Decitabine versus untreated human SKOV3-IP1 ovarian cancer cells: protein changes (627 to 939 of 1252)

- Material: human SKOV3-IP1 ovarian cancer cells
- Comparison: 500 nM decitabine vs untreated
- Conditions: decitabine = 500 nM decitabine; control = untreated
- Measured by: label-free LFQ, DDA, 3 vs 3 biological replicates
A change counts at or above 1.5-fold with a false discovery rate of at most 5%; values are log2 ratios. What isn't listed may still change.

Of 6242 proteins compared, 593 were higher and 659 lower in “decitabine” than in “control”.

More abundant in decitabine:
Gene name,Log2 fold change,Replicates agreeing
ELMOD2,+1.0,3/3
UBXN1,+1.0,3/3
ADAM9,+1.0,3/3
STXBP1,+1.0,3/3
EIF4EBP1,+1.0,3/3
CCNA2,+1.0,3/3
TRAPPC2L,+1.0,3/3
RTKN,+1.0,3/3
CRYBG2,+1.0,3/3
PKN1,+1.0,3/3
ANLN,+1.0,3/3
ADA,+1.0,3/3
CHMP1A,+1.0,3/3
ZNF609,+1.0,3/3
PPIC,+1.0,3/3
BRD3,+1.0,3/3
WDR47,+1.0,3/3
NME3,+1.0,3/3
SKA2,+0.9,3/3
TJP2,+0.9,3/3
WDR62,+0.9,3/3
RRAS,+0.9,3/3
ANXA8,+0.9,3/3
NPTN,+0.9,3/3
SVIP,+0.9,2/2
FHL1,+0.9,3/3
ARF5,+0.9,3/3
KIF11,+0.9,3/3
CDH2,+0.9,3/3
PPL,+0.9,3/3
TTC9C,+0.9,3/3
PNMA1,+0.9,3/3
MARK3,+0.9,3/3
TAPBP,+0.9,3/3
ITGA4,+0.9,3/3
SH3KBP1,+0.9,3/3
STAT1,+0.9,3/3
RNF113A,+0.9,3/3
LPCAT2,+0.9,3/3
RETSAT,+0.9,3/3
TPD52L2,+0.9,3/3
LATS1,+0.9,3/3
MORC3,+0.9,3/3
CKAP2,+0.9,3/3
HSF1,+0.9,3/3
GNPAT,+0.9,3/3
PEAK1,+0.9,3/3
STK10,+0.9,3/3
ZNF280C,+0.9,3/3
STX6,+0.9,3/3
MYADM,+0.9,3/3
CALD1,+0.9,3/3
ABLIM1,+0.9,3/3
ABL2,+0.9,3/3
IDI1,+0.9,3/3
AKAP13,+0.9,3/3
KIF2C,+0.9,3/3
LRRC8E,+0.9,3/3
DNAJB6,+0.9,3/3
P4HA2,+0.9,3/3
NUB1,+0.9,3/3
EHBP1L1,+0.9,3/3
TARBP1,+0.9,3/3
IMPA1,+0.9,3/3
ABCD1,+0.9,3/3
AGTRAP,+0.9,3/3
SRXN1,+0.9,3/3
AAK1,+0.9,3/3
SCAMP2,+0.9,3/3
KMT2D,+0.9,3/3
CAMSAP3,+0.9,3/3
ZFYVE19,+0.9,3/3
TRIM24,+0.9,3/3
ARL8B,+0.9,3/3
GTPBP2,+0.9,3/3
NKAP,+0.9,3/3
PARP12,+0.9,3/3
ANKRD13A,+0.9,3/3
MAPRE2,+0.9,3/3
GEMIN2,+0.9,3/3
STX7,+0.9,3/3
NFRKB,+0.9,3/3
DNAJB11,+0.9,3/3
TAOK2,+0.8,3/3
TACC3,+0.8,3/3
PHRF1,+0.8,3/3
AIF1L,+0.8,3/3
RNF126,+0.8,3/3
WDR44,+0.8,3/3
FAM169A,+0.8,3/3
CRELD2,+0.8,3/3
SYNE1,+0.8,3/3
MCRS1,+0.8,3/3
HMGN4,+0.8,3/3
CD81,+0.8,3/3
SRGAP2/SRGAP2B,+0.8,3/3
ATE1,+0.8,3/3
GPR180,+0.8,3/3
SRPRB,+0.8,3/3
PLAA,+0.8,3/3
NUDT15,+0.8,3/3
CRYBG3,+0.8,3/3
ITSN1,+0.8,3/3
MICAL2,+0.8,3/3
POLR1D,+0.8,3/3
RPP40,+0.8,3/3
TSPAN14,+0.8,3/3
TACC2,+0.8,3/3
CBL,+0.8,3/3
LRRFIP1,+0.8,3/3
HACL1,+0.8,3/3
NFATC2IP,+0.8,3/3
ORMDL3,+0.8,3/3
MKI67,+0.8,3/3
RAB3B,+0.8,3/3
RTN1,+0.8,3/3
RMDN1,+0.8,3/3
CEP170,+0.8,3/3
LRSAM1,+0.8,3/3
EIF1AX/EIF1AY,+0.8,3/3
SMG9,+0.8,3/3
ARF4,+0.8,3/3
GCC1,+0.8,3/3
ZNF574,+0.8,3/3
CCDC88A,+0.8,3/3
NSDHL,+0.8,3/3
ELOA,+0.8,3/3
FAM25G/FAM25C/FAM25A,+0.8,3/3
MLXIP,+0.8,3/3
CREB1,+0.8,3/3
CLPB,+0.8,3/3
PPP1R18,+0.8,3/3
LIMA1,+0.8,3/3
MAP7D1,+0.8,3/3
CENPB,+0.8,3/3
SPAG5,+0.7,3/3
PALLD,+0.7,3/3
NEBL,+0.7,3/3
NUSAP1,+0.7,3/3
ITGA2,+0.7,3/3
CGN,+0.7,3/3
OXCT1,+0.7,3/3
UBQLN4,+0.7,3/3
DLG5,+0.7,3/3
RGS10,+0.7,3/3
BUB1B,+0.7,3/3
SPATS2L,+0.7,3/3
HIP1R,+0.7,3/3
LLGL1,+0.7,3/3
FAM234A,+0.7,3/3
TPM2,+0.7,3/3
SDC4,+0.7,3/3
FYTTD1,+0.7,3/3
LAP3,+0.7,3/3
MAGED2,+0.7,3/3
ACBD5,+0.7,3/3

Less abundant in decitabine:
Symbol,Log2 fold change,Replicates agreeing
NRP2,-1.1,2/2
BRK1,-1.1,3/3
ALDH3A2,-1.1,3/3
TRNAU1AP,-1.1,3/3
SDCBP,-1.1,3/3
PBXIP1,-1.1,3/3
IFT172,-1.1,3/3
ZNF143,-1.1,3/3
TXNRD1,-1.1,3/3
LSM1,-1.1,3/3
ITPA,-1.1,3/3
OTUD6B,-1.1,3/3
TRPC4AP,-1.1,3/3
HAUS5,-1.1,3/3
OMA1,-1.1,3/3
ARL2,-1.1,3/3
MRPL46,-1.1,3/3
TUBGCP4,-1.1,3/3
PSMA2,-1.1,3/3
CDK5,-1.1,3/3
TUBB4B,-1.1,3/3
CPNE1,-1.1,3/3
NEK7,-1.1,3/3
HAUS1,-1.1,3/3
ABHD12,-1.1,3/3
POLR2J2/POLR2J/POLR2J3,-1.1,3/3
TBC1D15,-1.1,3/3
SELENOF,-1.1,2/2
TRMT112,-1.1,3/3
GRHPR,-1.1,3/3
RPS28,-1.1,3/3
DDOST,-1.1,3/3
CDC45,-1.1,3/3
PISD,-1.1,3/3
MICU1,-1.1,3/3
TMEM256,-1.1,2/2
RPL21,-1.1,3/3
CBR3,-1.1,3/3
RPS26/RPS26P11,-1.0,3/3
IMPA2,-1.0,3/3
MIF,-1.0,3/3
CFAP44,-1.0,3/3
TRA2A,-1.0,3/3
H3BN98,-1.0,3/3
GANAB,-1.0,3/3
PHF14,-1.0,3/3
GRB7,-1.0,3/3
RAB3D,-1.0,3/3
VCAN,-1.0,3/3
RPL9,-1.0,3/3
SMAD3,-1.0,3/3
PSMB3,-1.0,3/3
HNRNPH2,-1.0,3/3
TUBGCP6,-1.0,3/3
TIMM10,-1.0,3/3
MZT2B,-1.0,3/3
FKBP3,-1.0,3/3
SDR39U1,-1.0,2/2
MYL12B,-1.0,3/3
GTF2I,-1.0,3/3
USP38,-1.0,3/3
ARL5B/ARL5A,-1.0,3/3
PPP1R7,-1.0,3/3
ERBB2,-1.0,3/3
GSTT1,-1.0,3/3
INTS3,-1.0,3/3
NIPSNAP3A,-1.0,3/3
TEDC1,-1.0,2/2
RPL7,-1.0,3/3
NUP37,-1.0,3/3
BLOC1S2,-1.0,3/3
TOM1,-1.0,3/3
PDCD10,-1.0,3/3
C19orf53,-1.0,3/3
DIAPH2,-1.0,3/3
EXOSC8,-1.0,3/3
CALB1,-1.0,3/3
AATF,-1.0,3/3
PSMC4,-1.0,3/3
ALAD,-1.0,3/3
U2AF1,-1.0,3/3
NNMT,-1.0,3/3
AGPAT2,-1.0,2/2
KIFAP3,-1.0,3/3
GALNS,-1.0,3/3
ATXN10,-1.0,3/3
PDCD6,-1.0,3/3
RPL30,-1.0,3/3
OAT,-1.0,3/3
CHM,-1.0,3/3
CAMK2G,-1.0,3/3
IPO4,-1.0,3/3
LMNB2,-1.0,3/3
SNRPD3,-0.9,3/3
EIF6,-0.9,3/3
BABAM2,-0.9,3/3
SEC14L2,-0.9,3/3
TRAPPC4,-0.9,3/3
HPS3,-0.9,3/3
VPS39,-0.9,3/3
ITGA3,-0.9,3/3
RTN4IP1,-0.9,3/3
RPS4X,-0.9,3/3
USP40,-0.9,3/3
MAT2A,-0.9,3/3
ZNF787,-0.9,2/2
TRIM47,-0.9,3/3
PSMB5,-0.9,3/3
MRTO4,-0.9,3/3
PYGO2,-0.9,3/3
PFKP,-0.9,3/3
MGLL,-0.9,3/3
CYB5R4,-0.9,3/3
ABHD14B,-0.9,3/3
MICOS13,-0.9,3/3
ANXA4,-0.9,3/3
MRPL48,-0.9,3/3
PADI2,-0.9,3/3
NDUFV3,-0.9,3/3
SLC4A7,-0.9,3/3
NAF1,-0.9,3/3
DCDC2,-0.9,3/3
SRSF7,-0.9,3/3
IGF2BP2,-0.9,3/3
GPX1,-0.9,3/3
PATJ,-0.9,3/3
RPN2,-0.9,3/3
QARS1,-0.9,3/3
PLCD3,-0.9,3/3
TFB2M,-0.9,3/3
MRPL44,-0.9,3/3
NT5C,-0.9,3/3
RPS9,-0.9,3/3
DAP3,-0.9,3/3
RIOX2,-0.9,3/3
EIF2B2,-0.9,3/3
CDC26,-0.9,3/3
COPS8,-0.9,3/3
DNAJA3,-0.9,3/3
METTL16,-0.9,3/3
DDX1,-0.9,3/3
EIF2B5,-0.8,3/3
MRPL13,-0.8,3/3
HADH,-0.8,3/3
PGGT1B,-0.8,3/3
RPS18,-0.8,3/3
SAAL1,-0.8,3/3
DGCR8,-0.8,3/3
COMMD9,-0.8,3/3
DTYMK,-0.8,3/3
ACSF3,-0.8,3/3
DDX39B,-0.8,3/3
RPS13,-0.8,3/3
MYL6,-0.8,3/3
RPE,-0.8,3/3
FLAD1,-0.8,3/3
RHOT1,-0.8,3/3